Proteome of the adult zebrafish lens nucleus (1 to 254 of 1525)

The lens nucleus is the central core of the lens, made of the oldest fiber cells, which have lost their organelles and hardly renew their proteins. Lenses from adult wild-type AB zebrafish were separated into nucleus and surrounding cortex by centrifugation in a pipette tip. The nuclear material was digested with trypsin and analysed by label-free diaPASEF mass spectrometry.

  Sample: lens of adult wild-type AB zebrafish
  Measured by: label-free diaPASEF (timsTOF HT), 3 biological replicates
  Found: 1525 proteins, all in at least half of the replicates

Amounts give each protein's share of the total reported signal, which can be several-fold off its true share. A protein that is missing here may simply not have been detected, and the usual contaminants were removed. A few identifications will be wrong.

1. crygm3 – Crystallin, gamma M3; 68000 ppm
2. crygs1 – Gamma-crystallin S; 59000 ppm
3. zgc:153846 – Uncharacterized protein LOC767711; 45000 ppm
4. crygm4 – Crystallin, gamma M4; 45000 ppm
5. cryba1a – Beta A1-crystallin; 34000 ppm
6. cryba2b – Beta-crystallin A2; 31000 ppm
7. cryaa – Alpha-crystallin A chain; 30000 ppm
8. crybb1 – Beta-crystallin B1; 28000 ppm
9. crygm6 – Crystallin, gamma M6; 27000 ppm
10. crygm7 – Crystallin, gamma M7; 27000 ppm
11. crygs2 – Gamma-crystallin S; 27000 ppm
12. crybb2 – Beta-crystallin B2; 25000 ppm
13. crygm2a – Crystallin, gamma M2a; 24000 ppm
14. crybb3 – Beta-crystallin B3; 23000 ppm
15. crybb1l2 – Crystallin, beta B1,-like 2; 23000 ppm
16. crygs3 – Crystallin, gamma S3; 21000 ppm
17. mipb – Lens fiber major intrinsic protein; 21000 ppm
18. crygmx – Crygmx protein; 20000 ppm
19. crygnb – Gamma-crystallin N-B; 18000 ppm
20. crygm2c – Crystallin, gamma M2c; 17000 ppm
21. crygna – Gamma-crystallin N-A; 16000 ppm
22. grifin – Grifin; 16000 ppm
23. crygs4 – Crystallin, gamma S4; 16000 ppm
24. jac8 – Jacalin 8; 16000 ppm
25. cryaba – Alpha-crystallin B chain; 15000 ppm
26. cryba4 – Beta-crystallin A4; 14000 ppm
27. cryba1l1 – Crystallin, beta A1, like; 13000 ppm
28. cryba1b – Crystallin, beta A1b; 11000 ppm
29. mipa – Aquaporin-0a; 11000 ppm
30. cryabb – Alpha-crystallin B chain; 10000 ppm
31. cryba2a – Beta-crystallin A2; 9600 ppm
32. crygm2f – Crystallin, gamma M2f; 9400 ppm
33. cryba1l2 – BetaA1c-crystallin; 7800 ppm
34. fabp4a – Fatty acid binding protein 11a; 7400 ppm
35. crybb1l1 – Beta-crystallin B1; 6800 ppm
36. jac9 – Jacalin 9; 6500 ppm
37. cst14b.1 – Cystatin 14b, tandem duplicate 1; 6300 ppm
38. crygm2d8 – Crystallin gamma EM2-8; 5100 ppm
39. vim – Vimentin; 4700 ppm
40. crygm5 – Crygm5 protein; 4600 ppm
41. crygmxl2 – Crystallin, gamma MX,-like 2; 4300 ppm
42. acte1 – Actin alpha cardiac muscle 1a; 4300 ppm
43. lim2.3 – Lens intrinsic membrane protein 2.3; 4200 ppm
44. crygmxl1 – Crystallin, gamma MX,-like 1; 3800 ppm
45. crygm2d7 – Crystallin gamma EM2-7; 3800 ppm
46. bfsp2 – Beaded filament structural protein 2, phakinin; 3800 ppm
47. hmgn3 – High mobility group nucleosome-binding domain-containing protein 3; 3500 ppm
48. actbb/actba – Actin, cytoplasmic 2; 3500 ppm
49. krt18 – Keratin, type I cytoskeletal 18; 3200 ppm
50. loc564481 – Aerolysin-like; 2900 ppm
51. crygm2e – Gamma-crystallin M2; 2600 ppm
52. crygm2d13 – Crystallin, gamma M2d13; 2600 ppm
53. serpinb1 – Serpin peptidase inhibitor, clade B (Ovalbumin), member 1; 2500 ppm
54. anxa5b – Annexin; 2500 ppm
55. jac4 – Jacalin 4; 2400 ppm
56. lim2.4 – Lens intrinsic membrane protein 2.4; 2300 ppm
57. bfsp1 – Filensin; 2200 ppm
58. crybgx – BetagammaX-crystallin; 2000 ppm
59. scinla – Scinderin like a; 1900 ppm
60. crygm2d12 – Crystallin, gamma M2d12; 1800 ppm
61. loc564660 – Aerolysin-like; 1800 ppm
62. adh8b – Alcohol dehydrogenase 8b; 1700 ppm
63. rps27a – Ubiquitin-ribosomal protein eS31 fusion protein; 1700 ppm
64. lim2.5 – Lens intrinsic membrane protein 2.5; 1600 ppm
65. tpt1 – Translationally-controlled tumor protein homolog; 1200 ppm
66. gfap – Glial fibrillary acidic protein; 1200 ppm
67. misp – Mitotic interactor and substrate of PLK1 isoform X1; 1200 ppm
68. msna – Moesin a; 1000 ppm
69. viml – Vimentin like; 1000 ppm
70. eef1a – Elongation factor 1-alpha; 960 ppm
71. sptan1 – Spectrin alpha chain, non-erythrocytic 1 isoform X2; 940 ppm
72. gapdh-2 – Glyceraldehyde-3-phosphate dehydrogenase 2; 930 ppm
73. ctnna1 – Catenin alpha-1; 920 ppm
74. crygm2d18 – Zgc:86723; 920 ppm
75. txnb – Thioredoxin; 900 ppm
76. rpl19 – Large ribosomal subunit protein eL19; 880 ppm
77. si:dkey-261m9.19 – Histone H2B; 860 ppm
78. zgc:56685 – Histone H2A; 850 ppm
79. lctla – Lactase-like isoform X1; 840 ppm
80. gpx9 – Glutathione peroxidase; 810 ppm
81. anxa13l – Annexin; 810 ppm
82. gapdh – Glyceraldehyde-3-phosphate dehydrogenase; 810 ppm
83. gstal – glutathione transferase; 760 ppm
84. gpx4b – Glutathione peroxidase; 760 ppm
85. prx – Periaxin isoform X1; 720 ppm
86. lgsn – Lengsin; 720 ppm
87. lctlb – Lactase-like b; 720 ppm
88. lrrc20 – Leucine-rich repeat-containing protein 20 isoform X1; 700 ppm
89. sptbn2 – Spectrin beta chain; 610 ppm
90. tuba5 – Tubulin alpha chain; 590 ppm
91. gdi1 – Rab GDP dissociation inhibitor; 570 ppm
92. pgm2 – Phosphoglucomutase-2; 560 ppm
93. pgk1 – Phosphoglycerate kinase; 550 ppm
94. gja3 – Gap junction protein; 530 ppm
95. s100a10b – Protein S100; 530 ppm
96. tubb6 – Tubulin beta chain; 520 ppm
97. LOC570405 – Histone H3-like; 500 ppm
98. capn3a – Calpain-3; 500 ppm
99. rps16 – 40S ribosomal protein S16; 490 ppm
100. rpl12 – Large ribosomal subunit protein uL11; 480 ppm
101. ywhaqb – 14-3-3 protein theta; 480 ppm
102. nme2b.1 – Nucleoside diphosphate kinase; 480 ppm
103. g6pd – Glucose-6-phosphate 1-dehydrogenase; 470 ppm
104. tuba1b – Tubulin alpha chain; 470 ppm
105. tubb2b – Tubulin beta chain; 460 ppm
106. hspb1 – Heat shock protein beta-1; 450 ppm
107. vcp – Transitional endoplasmic reticulum ATPase; 450 ppm
108. thop1 – Thimet oligopeptidase 1; 450 ppm
109. gstp1.2 – Glutathione S-transferase; 440 ppm
110. synm – Synemin; 440 ppm
111. eef2b – Elongation factor 2b; 440 ppm
112. plecb – Plectin isoform X1; 420 ppm
113. cxadr – Coxsackievirus and adenovirus receptor homolog; 420 ppm
114. pak2a – non-specific serine/threonine protein kinase; 410 ppm
115. actn4 – Alpha-actinin-4; 410 ppm
116. uchl1 – Ubiquitin carboxyl-terminal hydrolase; 400 ppm
117. si:dkey-224e22.2 – Beta-galactosidase; 390 ppm
118. pleca – Plectin isoform X1; 380 ppm
119. enpp6 – Glycerophosphocholine cholinephosphodiesterase ENPP6; 380 ppm
120. si:dkey-57a22.15 – Gamma-crystallin A; 370 ppm
121. pkma – Pyruvate kinase; 350 ppm
122. ldhba – L-lactate dehydrogenase B-A chain; 350 ppm
123. cfl1 – Cofilin-1; 350 ppm
124. tubb4b – Tubulin beta chain; 350 ppm
125. col28a1a – Collagen alpha-1(XXVIII) chain isoform X1; 350 ppm
126. rap1b – Ras-related protein Rap-1b; 340 ppm
127. crybb1l3 – Crystallin, beta B1, like 3; 340 ppm
128. lenep – Lens epithelial cell protein LEP503; 330 ppm
129. capn1b – Calpain 1, large subunit isoform X1; 330 ppm
130. lim2.2 – Lens intrinsic membrane protein 2.2; 330 ppm
131. txna – Thioredoxin; 330 ppm
132. tktb – transketolase; 320 ppm
133. nrcamb – Neuronal cell adhesion molecule; 320 ppm
134. eno1a – phosphopyruvate hydratase; 320 ppm
135. rab35a – RAB35, member RAS oncogene family a; 320 ppm
136. ran – GTP-binding nuclear protein Ran; 320 ppm
137. copb2 – Coatomer subunit beta'; 320 ppm
138. tkta – Transketolase; 320 ppm
139. hsc70 – Heat shock cognate 70; 310 ppm
140. gdi2 – Rab GDP dissociation inhibitor; 310 ppm
141. clic5b – Chloride intracellular channel protein; 310 ppm
142. arf4b – ADP-ribosylation factor; 310 ppm
143. pfn2a – Profilin; 310 ppm
144. rps15a – Small ribosomal subunit protein uS8; 310 ppm
145. rplp0 – Large ribosomal subunit protein uL10; 300 ppm
146. ddt – D-dopachrome decarboxylase; 300 ppm
147. wdr1 – WD repeat domain 1; 300 ppm
148. npepps – Aminopeptidase; 290 ppm
149. ank3b – Ankyrin-3 isoform X1; 290 ppm
150. jupa – Junction plakoglobin a; 290 ppm
151. pgam1b – Phosphoglycerate mutase; 290 ppm
152. si:dkey-164f24.2 – Si:dkey-164f24.2; 290 ppm
153. tuba8l4 – Tubulin alpha chain; 290 ppm
154. eif5a2 – Eukaryotic translation initiation factor 5A; 280 ppm
155. rps25 – Small ribosomal subunit protein eS25; 280 ppm
156. nudt9 – ADP-ribose pyrophosphatase, mitochondrial precursor; 280 ppm
157. nutf2 – Nuclear transport factor 2; 280 ppm
158. mvp – Major vault protein; 270 ppm
159. hspa8b – Heat shock cognate 70 kDa protein; 270 ppm
160. nap1l1 – Nucleosome assembly protein 1-like 1 isoform X1; 270 ppm
161. crygm2d9 – Crystallin, gamma M2d9; 270 ppm
162. cdc42l – Cell division control protein 42 homolog; 270 ppm
163. rab2a – Ras-related protein Rab-2A; 260 ppm
164. rpl30 – Large ribosomal subunit protein eL30; 260 ppm
165. rps10 – Ribosomal protein S10; 260 ppm
166. gnb2l1 – Small ribosomal subunit protein RACK1; 260 ppm
167. gja8b – Gap junction protein; 260 ppm
168. lgals3a – Galectin; 260 ppm
169. mif – Macrophage migration inhibitory factor; 260 ppm
170. rpl23 – Large ribosomal subunit protein uL14; 260 ppm
171. c1qtnf13 – Complement C1q tumor necrosis factor-related protein 4; 250 ppm
172. anxa2a – Annexin; 250 ppm
173. ggctb – Gamma-glutamyl cyclotransferase; 250 ppm
174. pgd – 6-phosphogluconate dehydrogenase, decarboxylating; 250 ppm
175. gca – Grancalcin; 250 ppm
176. rpsa – Small ribosomal subunit protein uS2; 250 ppm
177. rps18 – Small ribosomal subunit protein uS13; 240 ppm
178. gnai3 – Guanine nucleotide-binding protein G(i) subunit alpha-3; 240 ppm
179. anxa4 – Annexin; 240 ppm
180. ass1 – Argininosuccinate synthase; 240 ppm
181. taldo1 – Transaldolase; 230 ppm
182. ppiab – Peptidyl-prolyl cis-trans isomerase; 230 ppm
183. aldocb – Fructose-bisphosphate aldolase C-B; 230 ppm
184. arf1 – ADP-ribosylation factor; 230 ppm
185. rgn – Regucalcin; 230 ppm
186. ywhah – 14-3-3 protein eta; 230 ppm
187. rps19 – Small ribosomal subunit protein eS19; 230 ppm
188. rps3 – DNA-(apurinic or apyrimidinic site) lyase; 230 ppm
189. endoub – Uridylate-specific endoribonuclease B; 230 ppm
190. rpl11 – Large ribosomal subunit protein uL5; 220 ppm
191. pcbd1 – Pterin-4-alpha-carbinolamine dehydratase; 220 ppm
192. rpl13a – Large ribosomal subunit protein uL13; 220 ppm
193. rps3a – Small ribosomal subunit protein eS1; 220 ppm
194. anxa13 – Annexin; 220 ppm
195. eml2 – Echinoderm microtubule-associated protein-like 2; 220 ppm
196. psma1 – Proteasome subunit alpha type; 220 ppm
197. prdx6 – Peroxiredoxin-6; 210 ppm
198. rps4x – Small ribosomal subunit protein eS4; 210 ppm
199. capns1a – Calpain small subunit 1; 210 ppm
200. calm1a – Calmodulin; 210 ppm
201. ppib – Peptidyl-prolyl cis-trans isomerase; 210 ppm
202. anxa3b – Annexin; 210 ppm
203. pgam1a – Phosphoglycerate mutase; 210 ppm
204. gstm.1 – glutathione transferase; 210 ppm
205. aldh9a1a – 4-trimethylaminobutyraldehyde dehydrogenase A; 210 ppm
206. rab15 – RAB15, member RAS oncogene family; 210 ppm, found in 2 of 3
207. prdx2 – Peroxiredoxin-2; 210 ppm
208. psma6b – Proteasome subunit alpha type; 210 ppm
209. nrcama – Neuronal cell adhesion molecule isoform X1; 210 ppm
210. capns1b – Calpain, small subunit 1 b; 200 ppm
211. rps20 – Small ribosomal subunit protein uS10; 200 ppm
212. ddx19a – RNA helicase; 200 ppm
213. rpl22 – Large ribosomal subunit protein eL22; 200 ppm
214. hspa5 – 78 kDa glucose-regulated protein; 200 ppm
215. tpi1b – Triosephosphate isomerase B; 200 ppm
216. palm2akap2 – A-kinase anchor protein 2 isoform X1; 200 ppm
217. hspa8 – Heat shock cognate 71 kDa protein; 200 ppm
218. psma3 – Proteasome subunit alpha type; 200 ppm
219. gnb1 – Guanine nucleotide-binding protein G(I)/G(S)/G(T) subunit beta-1; 190 ppm
220. scinlb – Scinderin-like b; 190 ppm
221. rpl24 – Large ribosomal subunit protein eL24; 180 ppm
222. eef1g – Elongation factor 1-gamma; 180 ppm
223. cst14b.2 – Cystatin 14b, tandem duplicate 2; 180 ppm
224. ywhaba – 14-3-3 protein beta/alpha-A; 180 ppm
225. got1 – Aspartate aminotransferase; 180 ppm
226. flna – Filamin-A isoform X1; 180 ppm
227. psma8 – Proteasome subunit alpha type; 180 ppm
228. ywhaz – Tyrosine 3-monooxygenase/tryptophan 5-monooxygenase activation protein, zeta polypeptide; 180 ppm
229. rpl5b – Ribosomal protein L5; 180 ppm
230. psma4 – Proteasome subunit alpha type; 180 ppm
231. lygl1 – Lysozyme g; 180 ppm
232. rab5aa – small monomeric GTPase; 170 ppm
233. rps28 – Small ribosomal subunit protein eS28; 170 ppm
234. dgkaa – Diacylglycerol kinase; 170 ppm
235. rac1b – Ras-related C3 botulinum toxin substrate 1; 170 ppm
236. sptbn1 – Spectrin beta chain; 170 ppm
237. si:dkey-57a22.14 – Gamma-crystallin B; 170 ppm
238. rpl27 – Large ribosomal subunit protein eL27; 170 ppm
239. ppiaa – Peptidyl-prolyl cis-trans isomerase; 170 ppm
240. rps27l – 40S ribosomal protein S27; 160 ppm
241. eif4a2 – Eukaryotic initiation factor 4A-II; 160 ppm
242. rps5 – Small ribosomal subunit protein uS7; 160 ppm
243. zgc:153704 – Lipocalin-like precursor; 160 ppm
244. rps13 – Small ribosomal subunit protein uS15; 160 ppm
245. prdx5 – Peroxiredoxin-5; 160 ppm
246. rpl14 – Large ribosomal subunit protein eL14; 150 ppm
247. dhdh – Trans-1,2-dihydrobenzene-1,2-diol dehydrogenase; 150 ppm
248. hspa12a – Heat shock 70 kDa protein 12A isoform X1; 150 ppm
249. ywhae2 – 14-3-3 protein epsilon; 150 ppm
250. rab11a – Ras-related protein Rab-11A; 150 ppm
251. gpia – Glucose-6-phosphate isomerase; 150 ppm
252. anxa6 – Annexin; 150 ppm
253. pebp1 – Phosphatidylethanolamine binding protein; 150 ppm
254. rps21 – Small ribosomal subunit protein eS21; 150 ppm

Gamma-M, gamma-S, beta and alpha crystallins dominate the top of the list. Several gamma-M2 crystallin variants (crygm2f, crygm2d8, crygm2d7, crygm2e) are detected but each makes up less than 1%. Aquaporin-0 (mipb, mipa) ranks mid-list, and the lens intrinsic membrane protein lim2.3 is lower at about 0.4%.